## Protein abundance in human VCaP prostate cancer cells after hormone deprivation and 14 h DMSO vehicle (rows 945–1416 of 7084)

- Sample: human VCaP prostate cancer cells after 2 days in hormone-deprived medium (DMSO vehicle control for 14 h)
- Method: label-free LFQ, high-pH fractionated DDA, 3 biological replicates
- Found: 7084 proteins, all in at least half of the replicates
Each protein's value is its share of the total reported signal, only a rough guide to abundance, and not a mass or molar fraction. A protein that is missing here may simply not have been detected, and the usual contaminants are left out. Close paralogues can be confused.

rank	symbol	protein name	abundance (ppm)	found in
945	DNAJC8	DnaJ homolog subfamily C member 8	190	3/3
946	PRKACB	cAMP-dependent protein kinase catalytic subunit beta	190	3/3
947	ENSP00000420776.1		190	3/3
948	NDUFV1	NADH dehydrogenase [ubiquinone] flavoprotein 1, mitochondrial	190	3/3
949	HEXA	Beta-hexosaminidase subunit alpha	190	3/3
950	ETF1	Eukaryotic peptide chain release factor subunit 1	190	3/3
951	NUP155	Nuclear pore complex protein Nup155	180	3/3
952	ACO1	Cytoplasmic aconitate hydratase	180	3/3
953	MARS1	Methionine--tRNA ligase, cytoplasmic	180	3/3
954	MOGS	Mannosyl-oligosaccharide glucosidase	180	3/3
955	ANXA1	Annexin A1	180	3/3
956	FBP1	Fructose-1,6-bisphosphatase 1	180	3/3
957	ACTL6A	Actin-like protein 6A	180	3/3
958	ENSP00000362688.1		180	3/3
959	NUP210	Nuclear pore membrane glycoprotein 210	180	3/3
960	SPON2	Spondin-2	180	3/3
961	GOLGA3	Golgin subfamily A member 3	180	3/3
962	PRMT5	Protein arginine N-methyltransferase 5	180	3/3
963	ALDH5A1	Succinate-semialdehyde dehydrogenase, mitochondrial	180	3/3
964	FLII	Protein flightless-1 homolog	180	3/3
965	PACS1	Phosphofurin acidic cluster sorting protein 1	180	3/3
966	ARF4	ADP-ribosylation factor 4	180	3/3
967	PRRC2A	Protein PRRC2A	180	3/3
968	PCYOX1	Prenylcysteine oxidase 1	180	3/3
969	ENSP00000489269.1		180	3/3
970	CPSF6	Cleavage and polyadenylation specificity factor subunit 6	180	3/3
971	CTPS1	CTP synthase 1	180	3/3
972	VCL	Vinculin	180	3/3
973	FOXA1	Hepatocyte nuclear factor 3-alpha	180	3/3
974	SYNE1	Nesprin-1	180	3/3
975	DCTN1	Dynactin subunit 1	180	3/3
976	ENSA	Alpha-endosulfine	180	3/3
977	PPP6R3	Serine/threonine-protein phosphatase 6 regulatory subunit 3	180	3/3
978	EDF1	Endothelial differentiation-related factor 1	180	3/3
979	FEN1	Flap endonuclease 1	180	3/3
980	PMPCB	Mitochondrial-processing peptidase subunit beta	180	3/3
981	ACTR2	Actin-related protein 2	180	3/3
982	FDPS	Farnesyl pyrophosphate synthase	180	3/3
983	UNC45A	Protein unc-45 homolog A	180	3/3
984	PSMD14	26S proteasome non-ATPase regulatory subunit 14	180	3/3
985	ANXA11	Annexin A11	170	3/3
986	DNM2	Dynamin-2	170	3/3
987	CYC1	Cytochrome c1, heme protein, mitochondrial	170	3/3
988	GLB1	Beta-galactosidase	170	3/3
989	TRMT112	Multifunctional methyltransferase subunit TRM112-like protein	170	3/3
990	STEAP1	STEAP1 protein	170	3/3
991	PKP3	Plakophilin-3	170	3/3
992	RBL1	Retinoblastoma-like protein 1	170	3/3
993	CLTB	Clathrin light chain B	170	3/3
994	DBNL	Drebrin-like protein	170	3/3
995	RBM12B	RNA-binding protein 12B	170	3/3
996	CLIC4	Chloride intracellular channel protein 4	170	3/3
997	TSN	Translin	170	3/3
998	CBR3	Carbonyl reductase [NADPH] 3	170	3/3
999	NIT2	Omega-amidase NIT2	170	3/3
1000	AQR	RNA helicase aquarius	170	3/3
1001	EIF3F	Eukaryotic translation initiation factor 3 subunit F	170	3/3
1002	SRI	Sorcin	170	3/3
1003	LNPEP	Leucyl-cystinyl aminopeptidase	170	3/3
1004	ABHD14B	Putative protein-lysine deacylase ABHD14B	170	3/3
1005	PUS7	Pseudouridylate synthase 7 homolog	170	3/3
1006	TP53BP1	TP53-binding protein 1	170	3/3
1007	GNL3	Guanine nucleotide-binding protein-like 3	170	3/3
1008	NDUFA10	NADH dehydrogenase [ubiquinone] 1 alpha subcomplex subunit 10, mitochondrial	170	3/3
1009	CYFIP1	Cytoplasmic FMR1-interacting protein 1	170	3/3
1010	CAP1	Adenylyl cyclase-associated protein 1	170	3/3
1011	LYAR	Cell growth-regulating nucleolar protein	170	3/3
1012	LSS	Lanosterol synthase	170	3/3
1013	BZW2	eIF5-mimic protein 1	170	3/3
1014	FLOT2	Flotillin-2	170	3/3
1015	TRIM25	E3 ubiquitin/ISG15 ligase TRIM25	170	3/3
1016	SAMM50	Sorting and assembly machinery component 50 homolog	170	3/3
1017	AKR1C3	Aldo-keto reductase family 1 member C3	170	3/3
1018	DIAPH1	Protein diaphanous homolog 1	170	3/3
1019	REXO2	Oligoribonuclease, mitochondrial	170	3/3
1020	PSME2	Proteasome activator complex subunit 2	170	3/3
1021	CYB5R3	NADH-cytochrome b5 reductase 3	170	3/3
1022	RPRD1A	Regulation of nuclear pre-mRNA domain-containing protein 1A	170	3/3
1023	RAD21	Double-strand-break repair protein rad21 homolog	170	3/3
1024	EIF5	Eukaryotic translation initiation factor 5	170	3/3
1025	ZMPSTE24	CAAX prenyl protease 1 homolog	170	3/3
1026	ACADVL	Very long-chain specific acyl-CoA dehydrogenase, mitochondrial	170	3/3
1027	HARS1	Histidine--tRNA ligase, cytoplasmic	170	3/3
1028	SIN3A	Paired amphipathic helix protein Sin3a	170	3/3
1029	UBE2V1	Ubiquitin-conjugating enzyme E2 variant 1	170	3/3
1030	ERP44	Endoplasmic reticulum resident protein 44	170	3/3
1031	CSDE1	Cold shock domain-containing protein E1	170	3/3
1032	ATP1B3	Sodium/potassium-transporting ATPase subunit beta-3	170	3/3
1033	CEBPZ	CCAAT/enhancer-binding protein zeta	170	3/3
1034	ARID1A	AT-rich interactive domain-containing protein 1A	160	3/3
1035	H1-10	Histone H1.10	160	3/3
1036	ERH	Enhancer of rudimentary homolog	160	3/3
1037	RPL36	Large ribosomal subunit protein eL36	160	3/3
1038	RAB5B	Ras-related protein Rab-5B	160	3/3
1039	NCOA5	Nuclear receptor coactivator 5	160	3/3
1040	CALU	Calumenin	160	3/3
1041	RPS24	Small ribosomal subunit protein eS24	160	3/3
1042	NMT1	Glycylpeptide N-tetradecanoyltransferase 1	160	3/3
1043	GNS	N-acetylglucosamine-6-sulfatase	160	3/3
1044	AFDN	Afadin	160	3/3
1045	RPL22	Large ribosomal subunit protein eL22	160	3/3
1046	NAA25	N-alpha-acetyltransferase 25, NatB auxiliary subunit	160	3/3
1047	DOCK7	Dedicator of cytokinesis protein 7	160	3/3
1048	SRC	Proto-oncogene tyrosine-protein kinase Src	160	3/3
1049	SCFD1	Sec1 family domain-containing protein 1	160	3/3
1050	HSDL2	Hydroxysteroid dehydrogenase-like protein 2	160	3/3
1051	CRNKL1	Crooked neck-like protein 1	160	3/3
1052	CLGN	Calmegin	160	3/3
1053	AIDA	Axin interactor, dorsalization-associated protein	160	3/3
1054	GSTO1	Glutathione S-transferase omega-1	160	3/3
1055	TIMM44	Mitochondrial import inner membrane translocase subunit TIM44	160	3/3
1056	NCBP1	Nuclear cap-binding protein subunit 1	160	3/3
1057	SARM1	NAD(+) hydrolase SARM1	160	3/3
1058	HEBP1	Heme-binding protein 1	160	3/3
1059	NHLRC2	NHL repeat-containing protein 2	160	3/3
1060	ABHD10	Palmitoyl-protein thioesterase ABHD10, mitochondrial	160	3/3
1061	ARHGDIB	Rho GDP-dissociation inhibitor 2	160	3/3
1062	FAF2	FAS-associated factor 2	160	3/3
1063	AP2A1	AP-2 complex subunit alpha-1	160	3/3
1064	PACSIN1	Protein kinase C and casein kinase substrate in neurons protein 1	160	3/3
1065	UBE2K	Ubiquitin-conjugating enzyme E2 K	160	3/3
1066	FLNA	Filamin-A	160	3/3
1067	DDX6	Probable ATP-dependent RNA helicase DDX6	160	3/3
1068	SNRPB2	U2 small nuclear ribonucleoprotein B''	160	3/3
1069	PTGES3	Prostaglandin E synthase 3	160	3/3
1070	TMA7/TMA7B	Translation machinery-associated protein 7	160	3/3
1071	ITGB1	Integrin beta-1	160	3/3
1072	PSMB6	Proteasome subunit beta type-6	160	3/3
1073	RAB5C	Ras-related protein Rab-5C	160	3/3
1074	EMD	Emerin	160	3/3
1075	SLC25A5	ADP/ATP translocase 2	150	3/3
1076	PSMB2	Proteasome subunit beta type-2	150	3/3
1077	AP1B1	AP-1 complex subunit beta-1	150	3/3
1078	RPRD1B	Regulation of nuclear pre-mRNA domain-containing protein 1B	150	3/3
1079	AP1G1	AP-1 complex subunit gamma-1	150	3/3
1080	CAB39	Calcium-binding protein 39	150	3/3
1081	SYNGR2	Synaptogyrin-2	150	3/3
1082	ENAH	Protein enabled homolog	150	3/3
1083	GTF3C1	General transcription factor 3C polypeptide 1	150	3/3
1084	DECR1	2,4-dienoyl-CoA reductase [(3E)-enoyl-CoA-producing], mitochondrial	150	3/3
1085	AASDHPPT	L-aminoadipate-semialdehyde dehydrogenase-phosphopantetheinyl transferase	150	3/3
1086	DDX18	ATP-dependent RNA helicase DDX18	150	3/3
1087	RRP9	U3 small nucleolar RNA-interacting protein 2	150	3/3
1088	PITPNA	Phosphatidylinositol transfer protein alpha isoform	150	3/3
1089	SMC2	Structural maintenance of chromosomes protein 2	150	3/3
1090	PRPF4	U4/U6 small nuclear ribonucleoprotein Prp4	150	3/3
1091	WBP11	WW domain-binding protein 11	150	3/3
1092	HSD17B10	3-hydroxyacyl-CoA dehydrogenase type-2	150	3/3
1093	NAE1	NEDD8-activating enzyme E1 regulatory subunit	150	3/3
1094	ATXN2L	Ataxin-2-like protein	150	3/3
1095	SUPT6H	Transcription elongation factor SPT6	150	3/3
1096	ILKAP	Integrin-linked kinase-associated serine/threonine phosphatase 2C	150	3/3
1097	JUP	Junction plakoglobin	150	3/3
1098	HACD3	Very-long-chain (3R)-3-hydroxyacyl-CoA dehydratase 3	150	3/3
1099	CKAP5	Cytoskeleton-associated protein 5	150	3/3
1100	CIRBP	Cold-inducible RNA-binding protein	150	3/3
1101	SKIC3	Superkiller complex protein 3	150	3/3
1102	PGM3	Phosphoacetylglucosamine mutase	150	3/3
1103	ITPR1	Inositol 1,4,5-trisphosphate-gated calcium channel ITPR1	150	3/3
1104	OSBPL8	Oxysterol-binding protein-related protein 8	150	3/3
1105	RUFY1	RUN and FYVE domain-containing protein 1	150	3/3
1106	CRAT	Carnitine O-acetyltransferase	150	3/3
1107	SBDS	Ribosome maturation protein SBDS	150	3/3
1108	MAP2K2	Dual specificity mitogen-activated protein kinase kinase 2	150	3/3
1109	CDC37	Hsp90 co-chaperone Cdc37	150	3/3
1110	SEC23A	Protein transport protein Sec23A	150	3/3
1111	TBRG4	FAST kinase domain-containing protein 4	150	3/3
1112	CUL3	Cullin-3	150	3/3
1113	XRCC1	DNA repair protein XRCC1	150	3/3
1114	TWF1	Twinfilin-1	150	3/3
1115	PSMA4	Proteasome subunit alpha type-4	150	3/3
1116	NOP2	28S rRNA (cytosine(4447)-C(5))-methyltransferase	150	3/3
1117	NDUFS3	NADH dehydrogenase [ubiquinone] iron-sulfur protein 3, mitochondrial	150	3/3
1118	CPD	Carboxypeptidase D	150	3/3
1119	NEDD4	E3 ubiquitin-protein ligase NEDD4	150	2/3
1120	FN3K	Fructosamine-3-kinase	150	3/3
1121	UAP1	UDP-N-acetylhexosamine pyrophosphorylase	150	3/3
1122	CPSF1	Cleavage and polyadenylation specificity factor subunit 1	150	3/3
1123	ARPC3	Actin-related protein 2/3 complex subunit 3	150	3/3
1124	ABCC4	ATP-binding cassette sub-family C member 4	150	3/3
1125	SRP54	Signal recognition particle subunit SRP54	150	3/3
1126	ATP2B1	Plasma membrane calcium-transporting ATPase 1	150	3/3
1127	WDR36	WD repeat-containing protein 36	150	3/3
1128	GPD1L	Glycerol-3-phosphate dehydrogenase 1-like protein	150	3/3
1129	HSD17B12	Very-long-chain 3-oxoacyl-CoA reductase	150	3/3
1130	EIF3G	Eukaryotic translation initiation factor 3 subunit G	150	3/3
1131	UBE2D2	Ubiquitin-conjugating enzyme E2 D2	150	3/3
1132	DNAJA1	DnaJ homolog subfamily A member 1	150	3/3
1133	PES1	Pescadillo homolog	150	3/3
1134	TOR1AIP1	Torsin-1A-interacting protein 1	150	3/3
1135	SFXN1	Sideroflexin-1	150	3/3
1136	DPP4	Dipeptidyl peptidase 4	150	3/3
1137	MTA1	Metastasis-associated protein MTA1	150	3/3
1138	CTNNBL1	Beta-catenin-like protein 1	150	3/3
1139	APMAP	Adipocyte plasma membrane-associated protein	150	3/3
1140	ENSP00000386458.1		150	3/3
1141	EIF2A	Eukaryotic translation initiation factor 2A	150	3/3
1142	MARK2	Serine/threonine-protein kinase MARK2	150	3/3
1143	ENSP00000447000.1		140	3/3
1144	MMAB	Corrinoid adenosyltransferase MMAB	140	3/3
1145	ATRX	Transcriptional regulator ATRX	140	3/3
1146	HINT2	Adenosine 5'-monophosphoramidase HINT2	140	3/3
1147	RNF40	E3 ubiquitin-protein ligase BRE1B	140	3/3
1148	AIP	AH receptor-interacting protein	140	3/3
1149	RALGAPB	Ral GTPase-activating protein subunit beta	140	3/3
1150	MAP2K1	Dual specificity mitogen-activated protein kinase kinase 1	140	3/3
1151	RAP1B	Ras-related protein Rap-1b	140	3/3
1152	SUCLA2	Succinate--CoA ligase [ADP-forming] subunit beta, mitochondrial	140	3/3
1153	EIF4E	Eukaryotic translation initiation factor 4E	140	3/3
1154	SNRPF	Small nuclear ribonucleoprotein F	140	3/3
1155	PLPBP	Pyridoxal phosphate homeostasis protein	140	3/3
1156	SRSF10	Serine/arginine-rich splicing factor 10	140	3/3
1157	MAGOHB/MAGOH	Protein mago nashi homolog 2	140	3/3
1158	CDK1	Cyclin-dependent kinase 1	140	3/3
1159	RPS6KA4	Ribosomal protein S6 kinase alpha-4	140	3/3
1160	SMS	Spermine synthase	140	3/3
1161	GOLGA2	Golgin subfamily A member 2	140	3/3
1162	BTF3	Transcription factor BTF3	140	3/3
1163	SNU13	NHP2-like protein 1	140	3/3
1164	PDCD6	Programmed cell death protein 6	140	3/3
1165	PLIN3	Perilipin-3	140	3/3
1166	DIABLO	Diablo IAP-binding mitochondrial protein	140	3/3
1167	TRRAP	Transformation/transcription domain-associated protein	140	3/3
1168	COPS4	COP9 signalosome complex subunit 4	140	3/3
1169	NNT	NAD(P) transhydrogenase, mitochondrial	140	3/3
1170	JPT2	Jupiter microtubule associated homolog 2	140	3/3
1171	FAT1	Protocadherin Fat 1	140	3/3
1172	MANF	Mesencephalic astrocyte-derived neurotrophic factor	140	3/3
1173	RAB8A	Ras-related protein Rab-8A	140	3/3
1174	NUP93	Nuclear pore complex protein Nup93	140	3/3
1175	ADD1	Alpha-adducin	140	3/3
1176	UTP20	Small subunit processome component 20 homolog	140	3/3
1177	CLPX	ATP-dependent clpX-like chaperone, mitochondrial	140	3/3
1178	NOC2L	Nucleolar complex protein 2 homolog	140	3/3
1179	NUCB2	Nucleobindin-2	140	3/3
1180	VGF	Neurosecretory protein VGF	140	3/3
1181	STT3A	Dolichyl-diphosphooligosaccharide--protein glycosyltransferase subunit STT3A	140	3/3
1182	PICALM	Phosphatidylinositol-binding clathrin assembly protein	140	3/3
1183	HTATSF1	17S U2 SnRNP complex component HTATSF1	140	3/3
1184	MDN1	Midasin	140	3/3
1185	ABHD11	sn-1-specific diacylglycerol lipase ABHD11	140	3/3
1186	LYPLA1	Acyl-protein thioesterase 1	140	3/3
1187	CAB39L	Calcium-binding protein 39-like	140	3/3
1188	SOD2	Superoxide dismutase [Mn], mitochondrial	140	3/3
1189	CLUH	Clustered mitochondria protein homolog	140	3/3
1190	SKIC8	Superkiller complex protein 8	140	3/3
1191	TRMT10C	tRNA methyltransferase 10 homolog C	140	3/3
1192	JPT1	Jupiter microtubule associated homolog 1	140	3/3
1193	APPL1	DCC-interacting protein 13-alpha	140	3/3
1194	NT5C2	Cytosolic purine 5'-nucleotidase	130	3/3
1195	FAM98B	Protein FAM98B	130	3/3
1196	GNAS	Guanine nucleotide-binding protein G(s) subunit alpha isoforms XLas	130	3/3
1197	ENSP00000491073.1		130	3/3
1198	SERPINH1	Serpin H1	130	3/3
1199	HMGN3	High mobility group nucleosome-binding domain-containing protein 3	130	3/3
1200	MYL6	Myosin light polypeptide 6	130	3/3
1201	EIF3E	Eukaryotic translation initiation factor 3 subunit E	130	3/3
1202	NUCB1	Nucleobindin-1	130	3/3
1203	PELP1	Proline-, glutamic acid- and leucine-rich protein 1	130	3/3
1204	COPS3	COP9 signalosome complex subunit 3	130	3/3
1205	DSTN	Destrin	130	3/3
1206	SRP9	Signal recognition particle 9 kDa protein	130	3/3
1207	CCDC47	PAT complex subunit CCDC47	130	3/3
1208	BLVRA	Biliverdin reductase A	130	3/3
1209	LAMTOR1	Ragulator complex protein LAMTOR1	130	3/3
1210	MYO1B	Unconventional myosin-Ib	130	3/3
1211	ACTR1B	Beta-centractin	130	3/3
1212	TASOR	Protein TASOR	130	3/3
1213	SH3GLB2	Endophilin-B2	130	3/3
1214	GNAI1	Guanine nucleotide-binding protein G(i) subunit alpha-1	130	3/3
1215	THOC2	THO complex subunit 2	130	3/3
1216	SCYL1	N-terminal kinase-like protein	130	3/3
1217	NUP98	Nuclear pore complex protein Nup98-Nup96	130	3/3
1218	PAPSS1	Bifunctional 3'-phosphoadenosine 5'-phosphosulfate synthase 1	130	3/3
1219	ALDH4A1	Delta-1-pyrroline-5-carboxylate dehydrogenase, mitochondrial	130	3/3
1220	LRRC40	Leucine-rich repeat-containing protein 40	130	3/3
1221	SEC62	Translocation protein SEC62	130	3/3
1222	EHD1	EH domain-containing protein 1	130	3/3
1223	AP2A2	AP-2 complex subunit alpha-2	130	3/3
1224	AKR7A2	Aflatoxin B1 aldehyde reductase member 2	130	3/3
1225	ZC3H14	Zinc finger CCCH domain-containing protein 14	130	3/3
1226	UBQLN1	Ubiquilin-1	130	3/3
1227	VPS29	Vacuolar protein sorting-associated protein 29	130	3/3
1228	ENSP00000490744.1		130	3/3
1229	IPO11	Importin-11	130	3/3
1230	MYO18A	Unconventional myosin-XVIIIa	130	3/3
1231	RBM10	RNA-binding protein 10	130	3/3
1232	PRRC2C	Protein PRRC2C	130	3/3
1233	RRP12	RRP12-like protein	130	3/3
1234	TFG	Protein TFG	130	3/3
1235	BCL2L13	Bcl-2-like protein 13	130	3/3
1236	CAT	Catalase	130	3/3
1237	RPS5	Small ribosomal subunit protein uS7	130	3/3
1238	DPYSL2	Dihydropyrimidinase-related protein 2	130	3/3
1239	EPPK1	Epiplakin	130	3/3
1240	SF3A2	Splicing factor 3A subunit 2	130	3/3
1241	DIP2A	Disco-interacting protein 2 homolog A	130	3/3
1242	PLXNB2	Plexin-B2	130	3/3
1243	ERO1A	ERO1-like protein alpha	130	3/3
1244	WDR43	WD repeat-containing protein 43	130	3/3
1245	TST	Thiosulfate sulfurtransferase	130	3/3
1246	COASY	Bifunctional coenzyme A synthase	130	3/3
1247	NADK2	NAD kinase 2, mitochondrial	130	3/3
1248	RPL30	Large ribosomal subunit protein eL30	130	3/3
1249	UMPS	Uridine 5'-monophosphate synthase	130	3/3
1250	BCL2L2	Bcl-2-like protein 2	130	3/3
1251	STMN2	Stathmin-2	130	2/3
1252	KIF1A	Kinesin-like protein KIF1A	130	3/3
1253	SUPT5H	Transcription elongation factor SPT5	130	3/3
1254	TNPO2	Transportin-2	130	3/3
1255	PRPF3	U4/U6 small nuclear ribonucleoprotein Prp3	130	3/3
1256	FLAD1	FAD synthase	130	3/3
1257	PTPRF	Receptor-type tyrosine-protein phosphatase F	130	3/3
1258	SEC22B	Vesicle-trafficking protein SEC22b	130	3/3
1259	PITPNB	Phosphatidylinositol transfer protein beta isoform	120	3/3
1260	MTAP	S-methyl-5'-thioadenosine phosphorylase	120	3/3
1261	ASPH	Aspartyl/asparaginyl beta-hydroxylase	120	3/3
1262	ACADM	Medium-chain specific acyl-CoA dehydrogenase, mitochondrial	120	3/3
1263	BAZ1B	Tyrosine-protein kinase BAZ1B	120	3/3
1264	RICTOR	Rapamycin-insensitive companion of mTOR	120	3/3
1265	LUC7L3	Luc7-like protein 3	120	3/3
1266	SEC23IP	SEC23-interacting protein	120	3/3
1267	STXBP1	Syntaxin-binding protein 1	120	3/3
1268	NUDT19	Acyl-coenzyme A diphosphatase NUDT19	120	3/3
1269	ECI1	Enoyl-CoA delta isomerase 1, mitochondrial	120	3/3
1270	DYNC1LI1	Cytoplasmic dynein 1 light intermediate chain 1	120	3/3
1271	NUP133	Nuclear pore complex protein Nup133	120	3/3
1272	MRPL1	Large ribosomal subunit protein uL1m	120	3/3
1273	LIMCH1	LIM and calponin homology domains-containing protein 1	120	3/3
1274	NIFK	MKI67 FHA domain-interacting nucleolar phosphoprotein	120	3/3
1275	MRTO4	mRNA turnover protein 4 homolog	120	3/3
1276	ADH5	Alcohol dehydrogenase class-3	120	3/3
1277	ATP6V1E1	V-type proton ATPase subunit E 1	120	3/3
1278	RALGAPA2	Ral GTPase-activating protein subunit alpha-2	120	3/3
1279	AGL	Glycogen debranching enzyme	120	3/3
1280	NFIB	Nuclear factor 1 B-type	120	3/3
1281	ESD	S-formylglutathione hydrolase	120	3/3
1282	METAP2	Methionine aminopeptidase 2	120	3/3
1283	NDUFA13	NADH dehydrogenase [ubiquinone] 1 alpha subcomplex subunit 13	120	3/3
1284	LMAN2	Vesicular integral-membrane protein VIP36	120	3/3
1285	LARP7	La-related protein 7	120	3/3
1286	LAMP2	Lysosome-associated membrane glycoprotein 2	120	3/3
1287	BCAS2	Pre-mRNA-splicing factor SPF27	120	3/3
1288	ARGLU1	Arginine and glutamate-rich protein 1	120	3/3
1289	CYRIB	CYFIP-related Rac1 interactor B	120	3/3
1290	PPP4R2	Serine/threonine-protein phosphatase 4 regulatory subunit 2	120	3/3
1291	CLINT1	Clathrin interactor 1	120	3/3
1292	PTCD3	Small ribosomal subunit protein mS39	120	3/3
1293	PAPOLA	Poly(A) polymerase alpha	120	3/3
1294	DIP2B	Disco-interacting protein 2 homolog B	120	3/3
1295	PCBD1	Pterin-4-alpha-carbinolamine dehydratase	120	3/3
1296	CGN	Cingulin	120	3/3
1297	GATAD2B	Transcriptional repressor p66-beta	120	3/3
1298	ADK	Adenosine kinase	120	3/3
1299	CBR4	3-oxoacyl-[acyl-carrier-protein] reductase	120	3/3
1300	CDK11B	Cyclin-dependent kinase 11B	120	3/3
1301	BCKDHA	2-oxoisovalerate dehydrogenase subunit alpha, mitochondrial	120	3/3
1302	PFDN2	Prefoldin subunit 2	120	3/3
1303	ZNF638	Zinc finger protein 638	120	3/3
1304	EPB41	Protein 4.1	120	3/3
1305	TMEM43	Transmembrane protein 43	120	3/3
1306	PGAM5	Serine/threonine-protein phosphatase PGAM5, mitochondrial	120	3/3
1307	CPSF7	Cleavage and polyadenylation specificity factor subunit 7	120	3/3
1308	TBCE	Tubulin-specific chaperone E	120	3/3
1309	RFC5	Replication factor C subunit 5	120	3/3
1310	DYNLRB1	Dynein light chain roadblock-type 1	120	3/3
1311	NCKAP1	Nck-associated protein 1	120	3/3
1312	NUTF2	Nuclear transport factor 2	120	3/3
1313	ENSP00000306106.4		120	3/3
1314	POLDIP2	Polymerase delta-interacting protein 2	120	3/3
1315	PANK4	4'-phosphopantetheine phosphatase	120	3/3
1316	VPS26A	Vacuolar protein sorting-associated protein 26A	120	3/3
1317	DBN1	Drebrin	120	3/3
1318	ENSP00000367721.2		120	3/3
1319	AMACR	Alpha-methylacyl-CoA racemase	120	3/3
1320	EPS15L1	Epidermal growth factor receptor substrate 15-like 1	120	3/3
1321	PM20D2	Xaa-Arg dipeptidase	120	3/3
1322	THOC7	THO complex subunit 7	120	3/3
1323	MDC1	Mediator of DNA damage checkpoint protein 1	120	3/3
1324	KLC1	Kinesin light chain 1	120	3/3
1325	SMARCD2	SWI/SNF-related matrix-associated actin-dependent regulator of chromatin subfamily D member 2	120	3/3
1326	ARFIP1	Arfaptin-1	110	3/3
1327	PNP	Purine nucleoside phosphorylase	110	3/3
1328	GBF1	Golgi-specific brefeldin A-resistance guanine nucleotide exchange factor 1	110	3/3
1329	EBNA1BP2	Probable rRNA-processing protein EBP2	110	3/3
1330	KLK2	Kallikrein-2	110	3/3
1331	PPP2CA	Serine/threonine-protein phosphatase 2A catalytic subunit alpha isoform	110	3/3
1332	PAWR	PRKC apoptosis WT1 regulator protein	110	3/3
1333	PTPN23	Tyrosine-protein phosphatase non-receptor type 23	110	3/3
1334	RPL39	Large ribosomal subunit protein eL39	110	3/3
1335	ATP6V1G1	V-type proton ATPase subunit G 1	110	3/3
1336	MRPL39	Large ribosomal subunit protein mL39	110	3/3
1337	TRNT1	CCA tRNA nucleotidyltransferase 1, mitochondrial	110	3/3
1338	SKIC2	Superkiller complex protein 2	110	3/3
1339	RECQL	ATP-dependent DNA helicase Q1	110	3/3
1340	GRSF1	G-rich sequence factor 1	110	3/3
1341	RSF1	Remodeling and spacing factor 1	110	3/3
1342	SLC16A1	Monocarboxylate transporter 1	110	3/3
1343	RABL6	Rab-like protein 6	110	3/3
1344	PGLS	6-phosphogluconolactonase	110	3/3
1345	EEA1	Early endosome antigen 1	110	3/3
1346	ADI1	Acireductone dioxygenase	110	3/3
1347	XAB2	Pre-mRNA-splicing factor SYF1	110	3/3
1348	RPA3	Replication protein A 14 kDa subunit	110	3/3
1349	SGSH	N-sulphoglucosamine sulphohydrolase	110	3/3
1350	CHERP	Calcium homeostasis endoplasmic reticulum protein	110	3/3
1351	PLBD2	Putative phospholipase B-like 2	110	3/3
1352	LAMTOR3	Ragulator complex protein LAMTOR3	110	3/3
1353	UBA3	NEDD8-activating enzyme E1 catalytic subunit	110	3/3
1354	PWP2	Periodic tryptophan protein 2 homolog	110	3/3
1355	WDR77	Methylosome protein WDR77	110	3/3
1356	PCCB	Propionyl-CoA carboxylase beta chain, mitochondrial	110	3/3
1357	ARFGEF2	Brefeldin A-inhibited guanine nucleotide-exchange protein 2	110	3/3
1358	SEC24B	Protein transport protein Sec24B	110	3/3
1359	YKT6	Synaptobrevin homolog YKT6	110	3/3
1360	TOP2A	DNA topoisomerase 2-alpha	110	3/3
1361	SEPHS1	Selenide, water dikinase 1	110	3/3
1362	HSD17B11	Estradiol 17-beta-dehydrogenase 11	110	3/3
1363	HNRNPLL	Heterogeneous nuclear ribonucleoprotein L-like	110	3/3
1364	EPCAM	Epithelial cell adhesion molecule	110	3/3
1365	BROX	BRO1 domain-containing protein BROX	110	3/3
1366	UFL1	E3 UFM1-protein ligase 1	110	3/3
1367	RPS26	Small ribosomal subunit protein eS26	110	3/3
1368	EIF1AY	Eukaryotic translation initiation factor 1A, Y-chromosomal	110	3/3
1369	ENSP00000358106.3		110	3/3
1370	CENPV	Centromere protein V	110	3/3
1371	SOAT1	Sterol O-acyltransferase 1	110	3/3
1372	FAS	Tumor necrosis factor receptor superfamily member 6	110	3/3
1373	ENSP00000483730.1		110	3/3
1374	SYNE2	Nesprin-2	110	3/3
1375	TIAL1	Nucleolysin TIAR	110	3/3
1376	ARFGEF1	Brefeldin A-inhibited guanine nucleotide-exchange protein 1	110	3/3
1377	ZC3H4	Zinc finger CCCH domain-containing protein 4	110	3/3
1378	ENSP00000482277.1		110	3/3
1379	TKFC	Triokinase/FMN cyclase	110	3/3
1380	COX6C	Cytochrome c oxidase subunit 6C	110	3/3
1381	ACAA2	3-ketoacyl-CoA thiolase, mitochondrial	110	3/3
1382	MYADM	Myeloid-associated differentiation marker	110	3/3
1383	FYCO1	FYVE and coiled-coil domain-containing protein 1	110	3/3
1384	CUL4B	Cullin-4B	110	3/3
1385	MRPL15	Large ribosomal subunit protein uL15m	110	3/3
1386	PDE12	2',5'-phosphodiesterase 12	110	3/3
1387	PBRM1	Protein polybromo-1	110	3/3
1388	INTS3	Integrator complex subunit 3	110	3/3
1389	SNW1	SNW domain-containing protein 1	110	3/3
1390	GFM1	Elongation factor G, mitochondrial	110	3/3
1391	SMARCB1	SWI/SNF-related matrix-associated actin-dependent regulator of chromatin subfamily B member 1	110	3/3
1392	GCC2	GRIP and coiled-coil domain-containing protein 2	110	3/3
1393	NIPSNAP2	Protein NipSnap homolog 2	110	3/3
1394	TBC1D9B	TBC1 domain family member 9B	110	3/3
1395	GRB2	Growth factor receptor-bound protein 2	110	3/3
1396	SLC35F6	Solute carrier family 35 member F6	110	3/3
1397	CSRP1	Cysteine and glycine-rich protein 1	110	3/3
1398	DDX39A	ATP-dependent RNA helicase DDX39A	110	3/3
1399	OGFR	Opioid growth factor receptor	110	3/3
1400	MRPL37	Large ribosomal subunit protein mL37	110	3/3
1401	GUSB	Beta-glucuronidase	110	3/3
1402	DAP3	Small ribosomal subunit protein mS29	110	3/3
1403	CHCHD3	MICOS complex subunit MIC19	110	3/3
1404	ACADSB	Short/branched chain specific acyl-CoA dehydrogenase, mitochondrial	110	3/3
1405	THEM6	Protein THEM6	110	3/3
1406	ABHD12	Lysophosphatidylserine lipase ABHD12	110	3/3
1407	ANXA4	Annexin A4	110	3/3
1408	ESYT1	Extended synaptotagmin-1	110	3/3
1409	ATP5MK	ATP synthase F(0) complex subunit k, mitochondrial	110	3/3
1410	PPFIA2	Liprin-alpha-2	110	3/3
1411	PDCD10	Programmed cell death protein 10	110	3/3
1412	WDR5	WD repeat-containing protein 5	100	3/3
1413	CDV3	Protein CDV3 homolog	100	3/3
1414	COPS6	COP9 signalosome complex subunit 6	100	3/3
1415	RAB27B	Ras-related protein Rab-27B	100	3/3
1416	MAT2A	S-adenosylmethionine synthase isoform type-2	100	3/3